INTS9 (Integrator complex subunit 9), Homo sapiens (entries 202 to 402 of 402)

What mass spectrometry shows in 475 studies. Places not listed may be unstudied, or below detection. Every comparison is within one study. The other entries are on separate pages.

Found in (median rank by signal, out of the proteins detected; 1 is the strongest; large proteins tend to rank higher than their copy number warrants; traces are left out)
* THP-1 cells (Homo sapiens with Semliki Forest virus); no. 3200 of 4900 (1 study)
* N/TERT-1 keratinocytes; no. 3800 of 6900 (1 study)
* SK-N-BE(2)-C cells; no. 3100 of 4700 (1 study)
* SKM-1 cells; no. 3500 of 6000 (1 study)
* peripheral blood mononuclear cells; no. 3400 of 5500 (2 studies, 3300 to 3400)
* KM12SM cells; no. 3700 of 6700 (1 study)
* 2-cell embryo; no. 3500 of 6100 (1 study)
* JJN-3 cells; no. 4200 of 8400 (1 study)
* hCMEC/D3 cells; no. 3400 of 5500 (2 studies, 1900 to 4800)
* prostate cancer cells; no. 4200 of 8400 (2 studies, 4100 to 4300)
* HUVEC; no. 4000 of 7500 (4 studies, 3600 to 5100)
* HEL92.1.7 cells; no. 3500 of 5800 (1 study)
* HPAC cells; no. 3600 of 6100 (1 study)
* HaCaT cells; no. 4200 of 8400 (3 studies, 2800 to 4400)
* 22Rv1 cells; no. 3700 of 6300 (4 studies, 3600 to 4500)
* HEK293 cells; no. 3900 of 7100 (25 studies, middle half 3000 to 4200)
* Calu-3 cells (Homo sapiens with Severe acute respiratory syndrome coronavirus 2); no. 4000 of 7400 (3 studies, 3500 to 4500)
* NCI-H2030 cells; no. 3700 of 6500 (2 studies, 3200 to 4200)
* LP-1 cells; no. 4100 of 8100 (1 study)
* LNCaP AI cells; no. 3800 of 6700 (1 study)
* TT cells; no. 4100 of 8100 (1 study)
* pancreatic cancer cells; no. 3900 of 7000 (2 studies, 3500 to 4300)
* T47D cells; no. 3500 of 5900 (3 studies, 2700 to 3600)
* AML blasts; no. 3500 of 5800 (2 studies, 2700 to 4400)
* iPSC-derived neural cells; no. 4200 of 8300 (1 study)
* Calu-3 cells; no. 4000 of 7400 (2 studies, 3400 to 4600)
* A549 cells (Homo sapiens with Simian adenovirus Y25 with Severe acute respiratory syndrome coronavirus 2); no. 3700 of 6400 (1 study)
* peripheral blood AML blasts; no. 3500 of 5500 (1 study)
* medulloblastoma; no. 4100 of 7700 (2 studies, 3500 to 4600)
* kidney endothelial cells; no. 4300 of 8500 (1 study)
* granulosa cells; no. 3500 of 5700 (1 study)
* mobilized peripheral blood CD34+ cells; no. 4300 of 8300 (1 study)
* lung; no. 4600 of 9800 (2 studies, 4500 to 4800)
* MDA-MB-231 cells; no. 3800 of 6700 (10 studies, middle half 3100 to 4500)
* aortic endothelial cells; no. 4300 of 8600 (1 study)
* A549 cells (Homo sapiens with Influenza A virus); no. 4400 of 8800 (2 studies, 3200 to 5600)
* SK-MEL-28 cells; no. 4900 of 11000 (1 study)
* OPM-2 cells; no. 4200 of 8100 (1 study)
* Burkitt lymphoma tumor; no. 3300 of 4900 (1 study)
* DLD-1 cells; no. 4400 of 8900 (3 studies, 3300 to 4800)
* iPSC-derived microglia; no. 3900 of 6700 (2 studies, 3800 to 3900)
* Mono-Mac-6 cells; no. 3600 of 6000 (1 study)
* T cells; no. 3400 of 5100 (1 study)
* HFFF2 cells; no. 3900 of 6700 (1 study)
* cultured cancer cells; no. 4300 of 8300 (1 study)
* lung endothelial cells; no. 4400 of 8500 (1 study)
* transplanted colon organoids; no. 3900 of 6700 (1 study)
* skin tumor; no. 3800 of 6500 (1 study)
* Ewing sarcoma cells; no. 4100 of 7300 (1 study)
* iPSC-derived astrocytes (Homo sapiens with JC polyomavirus); no. 4200 of 7600 (1 study)
* melanoma; no. 4100 of 7400 (2 studies, 3300 to 5000)
* osteoblasts; no. 4000 of 7100 (1 study)
* SEM cells; no. 4300 of 8100 (1 study)
* testis; no. 3600 of 5700 (1 study)
* ovarian clear cell carcinoma cells; no. 3800 of 6100 (1 study)
* OECM-1 cells; no. 4000 of 6700 (1 study)
* double-positive cells; no. 3700 of 5800 (1 study)
* induced neurons; no. 4300 of 7800 (2 studies, 3500 to 5100)
* KG-1 cells; no. 3800 of 6000 (1 study)
* LPS141 cells; no. 4400 of 8200 (1 study)
* neurons; no. 3700 of 5800 (1 study)
* cancer-associated fibroblasts; no. 4000 of 6700 (2 studies, 3700 to 4300)
* Panc 10.05 cells; no. 3600 of 5500 (1 study)
* H441 cells; no. 4300 of 7700 (2 studies, 4000 to 4600)
* HCCLM3 cells; no. 3800 of 5800 (1 study)
* BLM cells; no. 4400 of 7700 (1 study)
* EBC-1 cells; no. 4200 of 7100 (1 study)
* VCaP cells; no. 4200 of 7100 (1 study)
* U-87 MG cells; no. 4400 of 7900 (2 studies, 4400 to 4500)
* intestinal epithelial cell monolayers; no. 3700 of 5500 (1 study)
* Huh7 cells (Homo sapiens with SARS coronavirus); no. 4000 of 6500 (1 study)
* liver endothelial cells; no. 4600 of 8400 (1 study)
* endothelial colony forming cells; no. 4600 of 8300 (1 study)
* GAMG cells; no. 4200 of 7000 (2 studies, 3800 to 4600)
* GP2d cells; no. 4000 of 6200 (1 study)
* cardiac endothelial cells; no. 4600 of 8400 (1 study)
* pericytes; no. 4100 of 6500 (1 study)
* cancer cell lines; no. 4200 of 6900 (2 studies)
* NCI-H929 cells; no. 4700 of 8500 (1 study)
* AsPC-1 cells; no. 4200 of 6700 (1 study)
* cerebral organoids; no. 4400 of 7200 (2 studies, 3700 to 5000)
* T-REx-293 cells; no. 4900 of 8900 (1 study)
* PC-3 cells; no. 4500 of 7500 (4 studies, 3800 to 4800)
* valve interstitial cells; no. 4500 of 7600 (1 study)
* medulloblastoma tumor; no. 4700 of 8300 (1 study)
* HUVEC-CS cells; no. 4000 of 5900 (1 study)
* blood outgrowth endothelial cells; no. 4800 of 8300 (1 study)
* WM239A cells; no. 4400 of 7200 (1 study)
* ovarian tumor; no. 5000 of 8900 (1 study)
* iPSC-derived neuronal cells; no. 4600 of 7600 (1 study)
* gastric cancer cell lines; no. 4600 of 7500 (1 study)
* pericytes (Homo sapiens with Human immunodeficiency virus 1 with Severe acute respiratory syndrome coronavirus 2); no. 4300 of 6500 (1 study)
* A549-hACE2 cells (Homo sapiens with Severe acute respiratory syndrome coronavirus 2); no. 4300 of 6700 (1 study)
* A549-hACE2 cells; no. 4300 of 6700 (1 study)
* jejunal enteroids; no. 4400 of 6700 (1 study)
* pericytes (Homo sapiens with Severe acute respiratory syndrome coronavirus 2); no. 4300 of 6500 (1 study)
* patient-derived tumoroids; no. 4400 of 6600 (1 study)
* prostate cancer organoids; no. 4500 of 7100 (1 study)
* colorectal tumor; no. 5400 of 10000 (1 study)
* head and neck squamous cell carcinoma tumor; no. 5200 of 9200 (1 study)
* liver sinusoidal endothelial cells; no. 4500 of 6800 (1 study)
* PANC-1 cells; no. 5000 of 8200 (2 studies, 4900 to 5000)
* hTERT RPE-1 cells; no. 4900 of 7800 (2 studies, 4600 to 5100)
* EA.hy926 cells; no. 4900 of 7900 (2 studies, 4500 to 5400)
* cardiac organoids; no. 4500 of 6600 (1 study)
* liver; no. 4800 of 7500 (2 studies, 4600 to 5000)
* fibroblasts (Homo sapiens with human cytomegalovirus); no. 4500 of 6600 (1 study)
* NCI-H1975 cells; no. 5000 of 7900 (1 study)
* iPSC-derived neurons; no. 4800 of 7500 (4 studies, 2600 to 5300)
* articular chondrocytes; no. 4800 of 7200 (1 study)
* DAOY cells; no. 4700 of 7000 (1 study)
* glioblastoma cells; no. 5300 of 8700 (2 studies, 4500 to 6000)
* exocrine pancreas; no. 4700 of 6700 (1 study)
* microglia; no. 4900 of 7200 (1 study)
* placenta barrier model; no. 5000 of 7200 (1 study)
* BT-20 cells; no. 5300 of 8100 (1 study)
* 1BR3-hTERT cells; no. 5100 of 7400 (1 study)
* A-498 cells; no. 5200 of 7400 (1 study)

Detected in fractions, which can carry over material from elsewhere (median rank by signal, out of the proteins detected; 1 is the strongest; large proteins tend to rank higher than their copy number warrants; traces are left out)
* HCT116 cells, nucleus; no. 610 of 2300 (1 study)
* Jurkat cells, extracellular vesicles; no. 990 of 3600 (1 study)
* HEK293 cells, chromatin; no. 1100 of 4500 (1 study)
* fibroblasts, nucleus; no. 1600 of 6600 (1 study)
* naive pluripotent stem cells, chromatin; no. 1500 of 5600 (1 study)
* fibroblasts, nucleus (Homo sapiens with Murine respirovirus); no. 1700 of 6600 (1 study)

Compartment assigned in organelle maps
* nucleus; U2OS cells, NCI-H1975 cells, Flp-In 293 cells, HEK293 cells, iNeurons

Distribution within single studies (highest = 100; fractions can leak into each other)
* HCC1187 cells 100, MCF7 cells 82, BT-549 cells 71, HCC1569 cells 68, down to HCC1937 cells 54
* embryoid bodies 100, induced pluripotent stem cells 83, foreskin fibroblasts 48
* KYSE-270 cells 100, SU.86.86 cells 49, COR-L24 cells 46, TT cells 29
* HLE cells 100, HepG2 cells 74, PH5CH hepatocytes 74, Hep3B cells 58, down to SNU-182 cells 20
* Jurkat cells 100, SK-MEL-2 cells 85, SK-MEL-147 cells 84, NCI-H2030 cells 71, down to NCI-H1975 cells 45
* NIH:OVCAR-3 cells 100, IGROV1 cells 79, A2780 cells 74, ES-2 cells 74, down to KURAMOCHI cells 26
* fractions of neural stem cells: nucleus 100, whole 47, cytosol 43
* MOLM-16 cells 100, K562 cells 74, NOMO-1 cells 49

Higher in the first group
* 22Rv1 prostate cancer cells vs benign RWPE-1 cells, both in MEM [human 22Rv1 prostate cancer cells vs human RWPE-1 benign prostate epithelial cells]: 1.6x (n=3)
* doxycycline-induced EWSR1-FLI1 knockdown vs untreated [human A673 Ewing sarcoma cells with doxycycline-inducible EWSR1-FLI1 shRNA]: 1.7x (n=3)
* EBV infection (2 days) vs uninfected [primary B cells isolated from human peripheral blood and cultured]: 1.3x (n=3)
* triple-negative breast tumor vs matched adjacent non-tumor tissue [surgically resected breast tissue from patients with triple-negative breast cancer]: 1.6x (n=9)
* heat shock vs control [crude chromatin fraction of human HEK293 cells]: 2.5x (n=3)
* AIFM1 knockout vs wild type [AIFM1 complex size-exclusion fractions (100-200 kDa) of lysates from human HEK293T cells]: quantified only in AIFM1 KO (n=4)
* iPSC 201B7 vs parental dermal fibroblasts [human induced pluripotent stem cells 201B7 vs human dermal fibroblasts HDF1388 in culture]: 2.9x (n=3)
* hepatocellular carcinoma tumor vs adjacent non-tumor tissue [liver tissue from patients with hepatocellular carcinoma]: 2.6x (n=124)
* MALAT1 knockdown vs negative control [human LM3 hepatocellular carcinoma cells]: quantified only in MALAT1 knockdown (n=3)
* PLXNB2 siRNA knockdown vs control siRNA, both as clusters [human MDA-MB-231 breast cancer cells]: 2.4x (n=3)
* PRLX-93936 (500 nM, 10 h) vs DMSO [human PANC-1 pancreatic cancer cells]: 1.7x (n=3)
* 12 h after enzymatic dissociation vs undissociated monolayer [human induced pluripotent stem cell-derived retinal pigment epithelium monolayers]: 1.4x (n=3)
* H2O2 (5 min) vs untreated [chromatin fraction of human U2OS cells]: 1.8x (n=4)
* H2O2 (20 min) vs untreated [chromatin fraction of human U2OS cells]: 1.8x (n=4)
* H2O2 (60 min) vs untreated [chromatin fraction of human U2OS cells]: 1.9x (n=4)
* TA shRNA knockdown vs wild type (10 days) [human WaGa Merkel cell carcinoma cells]: 2x (n=3)

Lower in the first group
* RS-35d (20 µM, 24 h) vs DMSO vehicle [human BxPC-3 pancreatic ductal adenocarcinoma cells]: quantified only in Control (n=3)
* differentiated cells vs stem cells [differentiated epithelial cells of human colon organoids grown in vitro vs stem cells of human colon organoids grown in vitro]: 1.5x (n=3)
* DMAG-17 (3 days) vs untreated [proliferative early-passage human IMR90 lung fibroblasts]: 3.2x (n=3)
* day 7 of neuronal induction vs undifferentiated iPSCs [human iPSC-derived cells carrying doxycycline-inducible NGN2, cultured feeder-free]: 1.6x (n=3)
* day 14 of neuronal induction vs undifferentiated iPSCs [human iPSC-derived cells carrying doxycycline-inducible NGN2, cultured feeder-free]: 1.8x (n=3)
* day 60 vs day 5 of maturation, wild type [human iPSC-derived cardiomyocytes]: 2.4x (n=3)
* day 7 of neuronal differentiation vs undifferentiated iPSCs [human KOLF2.1J iPSCs differentiated into neurons in culture]: 2.9x (n=5)
* day 10 of neuronal differentiation vs undifferentiated iPSCs [human KOLF2.1J iPSCs differentiated into neurons in culture]: 6.6x (n=5)
* day 13 of differentiation vs day 0 iPSCs [human Ff-I01 iPSCs differentiated into hepatocyte-like cells in 2D culture]: 1.4x (n=3)
* day 17 of differentiation vs day 0 iPSCs [human Ff-I01 iPSCs differentiated into hepatocyte-like cells in 2D culture]: 1.4x (n=2)
* day 21 of differentiation vs day 0 iPSCs [human Ff-I01 iPSCs differentiated into hepatocyte-like cells in 2D culture]: 1.5x (n=3)
* PMA vs untreated, in SNORD98-inactivated cells [human K562 cells with SNORD98 gene inactivated]: 1.9x (n=4)
* 10 nM R1881 vs ethanol vehicle [human LNCaP cells grown in charcoal-stripped serum medium]: 1.5x (n=3)
* day 15 of differentiation vs day 0, wild type [human LUHMES cells differentiated towards neurons in culture]: 1.7x (n=3)
* day 59 duct-like organoids vs day 13 pancreatic progenitors [pancreatic cells differentiated in vitro from human embryonic stem cell line HUES8]: 1.3x (n=3)
* day 3 vs day 0 of neuronal induction, 2D culture [human ReNcell neural stem cells differentiated into neurons]: 1.4x (n=2)
* day 8 vs day 0 of neuronal induction, 2D culture [human ReNcell neural stem cells differentiated into neurons]: 1.9x (n=2)
* day 18 vs day 0 of neuronal induction, 2D culture [human ReNcell neural stem cells differentiated into neurons]: 2.2x (n=2)
* day 3 vs day 0 of neuronal induction, 3D culture [human ReNcell neural stem cells differentiated into neurons]: 1.5x (n=2); this study has 2 more such comparisons
* miR-143 mimic vs scrambled control miRNA [primary human retinal endothelial cells]: 2.2x (n=4)
* FT671 vs DMSO, undifferentiated [human SH-SY5Y neuroblastoma cells]: 2.2x (n=3)
* FB23-2 (8 µM, 24 h) vs DMSO [patient-derived SU-DIPGXIII diffuse midline glioma cells]: quantified only in DMSO control (n=3)
* Semliki Forest virus infection vs mock [human THP-1 cells]: 1.7x (n=4)
* reconditioning with whole blood vs decellularized [tissue-engineered human veins]: 1.4x (n=15)

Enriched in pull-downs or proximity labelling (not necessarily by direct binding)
* BirA*Flag-tLT330 pull-down vs BirA*Flag alone [streptavidin pull-downs from human HEK293 cells]: 8.9x (n=3)
* tLT330-BirA*Flag pull-down vs BirA*Flag alone [streptavidin pull-downs from human HEK293 cells]: 3.9x (n=3)
* TwinStrep-AMPK alpha1 pull-down vs vector control pull-down [Strep affinity pull-downs from human HEK293T cells]: 4.3x (n=3)
* H1.2 pull-down vs empty beads [Strep-Tactin pull-downs from human HEK293T cell lysate]: 9.2x (n=3)
* StcE E447D pull-down vs unenriched lysate [StcE E447D mucin pull-downs from human K562 leukemia cell lysate vs human K562 leukemia cell lysate]: 7.3x (n=3)
* TurboID-TRIM52 pull-down vs TurboID-EGFP pull-down, both with epoxomicin [streptavidin pull-downs of biotinylated proteins from human RKO cells expressing TurboID-TRIM52 vs streptavidin pull-downs of biotinylated proteins from human RKO cells expressing TurboID-EGFP]: 15x (n=3)
* HA-RPB3 pull-down vs untagged control pull-down [anti-HA pull-downs of the chromatin fraction from human U2OS SPT6-AID cells]: quantified only in HA-RPB3 control (n=3)
* anti-BRAT1 IP from wild type vs BRAT1 knockout cells [anti-BRAT1 immunoprecipitates from human U2OS cells]: quantified only in wild type (n=3)

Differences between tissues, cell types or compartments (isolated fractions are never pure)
* nucleus vs cytosol, resting cells [Homo sapiens CD4+ T cells]: 4.4x higher (n=3)
* fibroblasts vs iPSCs [Homo sapiens]: 1.7x lower (n=3)
* nuclear vs cytoplasmic fraction, mock-infected [Homo sapiens foreskin fibroblasts]: 39x higher (n=3)
* nuclear fraction vs cytoplasmic fraction [Homo sapiens HEK293F cells]: 7.2x higher (n=4)
* HT-29 cells vs iPSCs [Homo sapiens]: 1.5x lower (n=3)
* HUVECs vs iPSCs [Homo sapiens]: 2.2x lower (n=3)
* KURAMOCHI vs OVSAHO cells [Homo sapiens]: 2.3x lower (n=6)
* KURAMOCHI vs NIHOVCAR3 cells [Homo sapiens]: 3.5x lower (n=6)
* nucleus vs whole cell input [human neural stem cells]: 2.1x higher (n=4)
* nucleus vs cytosol [human neural stem cells]: 2.3x higher (n=4)

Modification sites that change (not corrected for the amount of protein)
* K566 acetylation (Q9NV88): MS-275 (3 µM, 6 h) vs untreated [human HAP1 cells]: 1.7x higher (n=3)
* K566 acetylation (Q9NV88): MS-275 (3 µM, 24 h) vs untreated [human HAP1 cells]: 2.8x higher (n=3)
* S564 phosphorylation (Q9NV88): HBSS starvation (1 h) vs fed DMEM [human A549 cells]: 1.7x lower (n=6)
* S564 phosphorylation (Q9NV88): 10% serum (10 min) vs untreated [human BT-474 cells]: 11x lower (n=4)
* S564 phosphorylation (Q9NV88): Salmonella infection (30 min) vs uninfected [human HCT116 cells]: 3.7x lower (n=3)
* S564 phosphorylation (Q9NV88): Salmonella infection (2 h) vs uninfected [human HCT116 cells]: 3.6x lower (n=3)
* S572 phosphorylation (Q9NV88): 10% serum (10 min) vs untreated [human DLD-1 cells]: 11x lower (n=4)
* S572 phosphorylation (Q9NV88): ZNF217 knockout vs wild type [human RC-K8 lymphoma cell clones]: 1.6x lower (n=4)
* S572 phosphorylation (Q9NV88): DYRK1A(WT)-SFB overexpression vs parental [human RPE-1 retinal pigment epithelial cells]: 1.6x lower (n=4)
* S572 phosphorylation (Q9NV88): kinase-dead DYRK1A(K188R)-SFB vs wild-type DYRK1A-SFB overexpression [human RPE-1 retinal pigment epithelial cells]: 1.4x higher (n=4)